G3N594 (trypsin) in Gasterosteus aculeatus

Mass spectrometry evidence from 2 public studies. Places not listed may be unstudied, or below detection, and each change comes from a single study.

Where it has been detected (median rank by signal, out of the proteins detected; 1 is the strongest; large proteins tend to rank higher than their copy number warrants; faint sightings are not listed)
body cavity fluid (Gasterosteus aculeatus with Schistocephalus solidus); no. 49 of 180 (1 study)
body cavity fluid; no. 61 of 150 (1 study)
liver; no. 460 of 710 (1 study)